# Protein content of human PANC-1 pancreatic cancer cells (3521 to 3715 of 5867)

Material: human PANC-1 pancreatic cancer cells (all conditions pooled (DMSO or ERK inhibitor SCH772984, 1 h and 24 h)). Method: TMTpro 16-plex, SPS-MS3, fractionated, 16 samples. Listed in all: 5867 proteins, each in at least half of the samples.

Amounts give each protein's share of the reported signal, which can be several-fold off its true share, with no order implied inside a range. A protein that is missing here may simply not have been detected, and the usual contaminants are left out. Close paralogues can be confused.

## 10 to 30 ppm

| gene | protein name |
| --- | --- |
| ABHD16A | Phosphatidylserine lipase ABHD16A |
| ACAD11 | Acyl-CoA dehydrogenase family member 11 |
| ACSF3 | Malonate--CoA ligase ACSF3, mitochondrial |
| ACTR8 | Actin-related protein 8 |
| AGPAT5 | 1-acyl-sn-glycerol-3-phosphate acyltransferase epsilon |
| AIDA | Axin interactor, dorsalization-associated protein |
| ANKS1A | Ankyrin repeat and SAM domain-containing protein 1A |
| ARFIP2 | Arfaptin-2 |
| ARMC9 | LisH domain-containing protein ARMC9 |
| ASB1 | Ankyrin repeat and SOCS box protein 1 |
| ASDURF | ASNSD1 upstream open reading frame protein |
| ATP11C | Phospholipid-transporting ATPase IG |
| ATP6V0A2 | V-type proton ATPase 116 kDa subunit a 2 |
| AURKB | Aurora kinase B |
| BCKDHB | 2-oxoisovalerate dehydrogenase subunit beta, mitochondrial |
| BCR | Breakpoint cluster region protein |
| BCS1L | Mitochondrial chaperone BCS1 |
| BLTP3B | Bridge-like lipid transfer protein family member 3B |
| BPNT2 | Golgi-resident adenosine 3',5'-bisphosphate 3'-phosphatase |
| BRI3BP | BRI3-binding protein |
| C17orf75 | Protein Njmu-R1 |
| C7orf25 | UPF0415 protein C7orf25 |
| CA5B | Carbonic anhydrase 5B, mitochondrial |
| CACTIN | Splicing factor Cactin |
| CACUL1 | CDK2-associated and cullin domain-containing protein 1 |
| CASC3 | Protein CASC3 |
| CCDC90B | Coiled-coil domain-containing protein 90B, mitochondrial |
| CCNB2 | G2/mitotic-specific cyclin-B2 |
| CCS | Copper chaperone for superoxide dismutase |
| CDK11A | Cyclin-dependent kinase 11A |
| CENPE | Centromere-associated protein E |
| CEP85 | Centrosomal protein of 85 kDa |
| CHMP1B | Charged multivesicular body protein 1b |
| CHMP3 | Charged multivesicular body protein 3 |
| CLDN4 | Claudin-4 |
| CRELD1 | Protein disulfide isomerase CRELD1 |
| DCK | Deoxycytidine kinase |
| DCTN6 | Dynactin subunit 6 |
| DMXL1 | DmX-like protein 1 |
| DNAJC16 | DnaJ homolog subfamily C member 16 |
| DPH1 | 2-(3-amino-3-carboxypropyl)histidine synthase subunit 1 |
| DPH2 | 2-(3-amino-3-carboxypropyl)histidine synthase subunit 2 |
| DTNBP1 | Dysbindin |
| EDARADD | Ectodysplasin-A receptor-associated adapter protein |
| EHMT2 | Histone-lysine N-methyltransferase EHMT2 |
| EID2 | EP300-interacting inhibitor of differentiation 2 |
| EIF1AD | Probable RNA-binding protein EIF1AD |
| EMC6 | ER membrane protein complex subunit 6 |
| ERCC2 | General transcription and DNA repair factor IIH helicase subunit XPD |
| FAM120B | Constitutive coactivator of peroxisome proliferator-activated receptor gamma |
| FDX1 | Adrenodoxin, mitochondrial |
| FHOD1 | FH1/FH2 domain-containing protein 1 |
| FOXK2 | Forkhead box protein K2 |
| FTSJ1 | tRNA (cytidine(32)/guanosine(34)-2'-O)-methyltransferase |
| FUCA2 | Plasma alpha-L-fucosidase |
| GABPA | GA-binding protein alpha chain |
| GCC1 | GRIP and coiled-coil domain-containing protein 1 |
| GDF15 | Growth/differentiation factor 15 |
| GFM2 | Ribosome-releasing factor 2, mitochondrial |
| GID8 | Glucose-induced degradation protein 8 homolog |
| GLE1 | mRNA export factor GLE1 |
| GLRX | Glutaredoxin-1 |
| GMEB2 | Glucocorticoid modulatory element-binding protein 2 |
| GNAI3 | Guanine nucleotide-binding protein G(i) subunit alpha-3 |
| GPR108 | Protein GPR108 |
| GTF2H1 | General transcription factor IIH subunit 1 |
| GTF3C2 | General transcription factor 3C polypeptide 2 |
| HLCS | Biotin--protein ligase |
| HS2ST1 | Heparan sulfate 2-O-sulfotransferase 1 |
| HYPK | Huntingtin-interacting protein K |
| INCENP | Inner centromere protein |
| IRAK1 | Interleukin-1 receptor-associated kinase 1 |
| IREB2 | Iron-responsive element-binding protein 2 |
| IRF3 | Interferon regulatory factor 3 |
| JAM3 | Junctional adhesion molecule C |
| KIF1C | Kinesin-like protein KIF1C |
| KIFAP3 | Kinesin-associated protein 3 |
| LIN7C | Protein lin-7 homolog C |
| LIPA | Lysosomal acid lipase/cholesteryl ester hydrolase |
| LMAN2L | VIP36-like protein |
| LNPK | Endoplasmic reticulum junction formation protein lunapark |
| LPIN1 | Phosphatidate phosphatase LPIN1 |
| LRRC42 | Leucine-rich repeat-containing protein 42 |
| MAEA | E3 ubiquitin-protein transferase MAEA |
| MAIP1 | m-AAA protease-interacting protein 1, mitochondrial |
| MAP3K7 | Mitogen-activated protein kinase kinase kinase 7 |
| MAP7 | Ensconsin |
| MAP7D3 | MAP7 domain-containing protein 3 |
| MECOM | Histone-lysine N-methyltransferase MECOM |
| MED6 | Mediator of RNA polymerase II transcription subunit 6 |
| METTL5 | rRNA N(6)-adenosine-methyltransferase METTL5 |
| MICALL2 | MICAL-like protein 2 |
| MPDZ | Multiple PDZ domain protein |
| MRPL10 | Large ribosomal subunit protein uL10m |
| MRPL22 | Large ribosomal subunit protein uL22m |
| MTCL2 | Microtubule cross-linking factor 2 |
| MTFR1L | Mitochondrial fission regulator 1-like |
| MTG1 | Mitochondrial ribosome-associated GTPase 1 |
| MTHFR | Methylenetetrahydrofolate reductase (NADPH) |
| MTIF2 | Translation initiation factor IF-2, mitochondrial |
| MTMR1 | Phosphatidylinositol-3-phosphate phosphatase MTMR1 |
| MTMR12 | Myotubularin-related protein 12 |
| NACC1 | Nucleus accumbens-associated protein 1 |
| NCBP2 | Nuclear cap-binding protein subunit 2 |
| NCOA7 | Nuclear receptor coactivator 7 |
| NDUFB8 | NADH dehydrogenase [ubiquinone] 1 beta subcomplex subunit 8, mitochondrial |
| NDUFS4 | NADH dehydrogenase [ubiquinone] iron-sulfur protein 4, mitochondrial |
| NIP7 | 60S ribosome subunit biogenesis protein NIP7 homolog |
| NPHP3 | Nephrocystin-3 |
| NPTN | Neuroplastin |
| NT5C | 5'(3')-deoxyribonucleotidase, cytosolic type |
| NUBP2 | Cytosolic Fe-S cluster assembly factor NUBP2 |
| OVCA2 | Esterase OVCA2 |
| PANX1 | Pannexin-1 |
| PKMYT1 | Membrane-associated tyrosine- and threonine-specific cdc2-inhibitory kinase |
| PLEKHA1 | Pleckstrin homology domain-containing family A member 1 |
| PLIN4 | Perilipin-4 |
| POLR2G | DNA-directed RNA polymerase II subunit RPB7 |
| PPHLN1 | Periphilin-1 |
| PPIL2 | RING-type E3 ubiquitin-protein ligase PPIL2 |
| PPIL3 | Peptidyl-prolyl cis-trans isomerase-like 3 |
| PRPF38B | Pre-mRNA-splicing factor 38B |
| PSME3IP1 | PSME3-interacting protein |
| PTP4A2 | Protein tyrosine phosphatase type IVA 2 |
| PTPN2 | Tyrosine-protein phosphatase non-receptor type 2 |
| PUDP | Pseudouridine-5'-phosphatase |
| PUM2 | Pumilio homolog 2 |
| RAB31 | Ras-related protein Rab-31 |
| RAB34 | Ras-related protein Rab-34 |
| RAB43 | Ras-related protein Rab-43 |
| RAB4A | Ras-related protein Rab-4A |
| RBM5 | RNA-binding protein 5 |
| RCL1 | RNA 3'-terminal phosphate cyclase-like protein |
| REEP3 | Receptor expression-enhancing protein 3 |
| RINT1 | RAD50-interacting protein 1 |
| RIOK1 | Serine/threonine-protein kinase RIO1 |
| RPP21 | Ribonuclease P protein subunit p21 |
| RRP36 | Ribosomal RNA processing protein 36 homolog |
| RSBN1L | Lysine-specific demethylase RSBN1L |
| SAP130 | Histone deacetylase complex subunit SAP130 |
| SETD7 | Histone-lysine N-methyltransferase SETD7 |
| SIK3 | Serine/threonine-protein kinase SIK3 |
| SLAIN2 | SLAIN motif-containing protein 2 |
| SLC25A4 | ADP/ATP translocase 1 |
| SLC30A6 | Zinc transporter 6 |
| SLC39A14 | Metal cation symporter ZIP14 |
| SLX9 | Ribosome biogenesis protein SLX9 homolog |
| SMARCAL1 | SWI/SNF-related matrix-associated actin-dependent regulator of chromatin subfamily A-like protein 1 |
| SOX9 | Transcription factor SOX-9 |
| SP1 | Transcription factor Sp1 |
| SPC25 | Kinetochore protein Spc25 |
| SPINT2 | Kunitz-type protease inhibitor 2 |
| SRXN1 | Sulfiredoxin-1 |
| STAG1 | Cohesin subunit SA-1 |
| STEAP3 | Metalloreductase STEAP3 |
| STRN3 | Striatin-3 |
| STX4 | Syntaxin-4 |
| STX5 | Syntaxin-5 |
| SURF6 | Surfeit locus protein 6 |
| SYNGR2 | Synaptogyrin-2 |
| TBC1D22A | TBC1 domain family member 22A |
| TBC1D24 | TBC1 domain family member 24 |
| TBC1D2B | TBC1 domain family member 2B |
| TCF20 | Transcription factor 20 |
| TDP2 | Tyrosyl-DNA phosphodiesterase 2 |
| THYN1 | Thymocyte nuclear protein 1 |
| TIMELESS | Protein timeless homolog |
| TIMM9 | Mitochondrial import inner membrane translocase subunit Tim9 |
| TMED1 | Transmembrane emp24 domain-containing protein 1 |
| TMEM209 | Transmembrane protein 209 |
| TMLHE | Trimethyllysine dioxygenase, mitochondrial |
| TNFAIP2 | Tumor necrosis factor alpha-induced protein 2 |
| TOR4A | Torsin-4A |
| TRAPPC5 | Trafficking protein particle complex subunit 5 |
| TRAPPC9 | Trafficking protein particle complex subunit 9 |
| TRIM5 | Tripartite motif-containing protein 5 |
| TSTD1 | Thiosulfate:glutathione sulfurtransferase |
| UBE2R2 | Ubiquitin-conjugating enzyme E2 R2 |
| UBR3 | E3 ubiquitin-protein ligase UBR3 |
| UNC13B | Protein unc-13 homolog B |
| UXS1 | UDP-glucuronic acid decarboxylase 1 |
| VAMP3 | Vesicle-associated membrane protein 3 |
| VIRMA | Protein virilizer homolog |
| VPS28 | Vacuolar protein sorting-associated protein 28 homolog |
| VTI1B | Vesicle transport through interaction with t-SNAREs homolog 1B |
| WRAP53 | Telomerase Cajal body protein 1 |
| XXYLT1 | Xyloside xylosyltransferase 1 |
| YEATS4 | YEATS domain-containing protein 4 |
| ZC3H7B | Zinc finger CCCH domain-containing protein 7B |
| ZFAND5 | AN1-type zinc finger protein 5 |
| ZGPAT | Zinc finger CCCH-type with G patch domain-containing protein |
| ZNF346 | Zinc finger protein 346 |
| ZNF830 | Zinc finger protein 830 |
| ZNG1B/ZNG1A/ZNG1E/… | Zinc-regulated GTPase metalloprotein activator 1B |
| ZNHIT2 | Zinc finger HIT domain-containing protein 2 |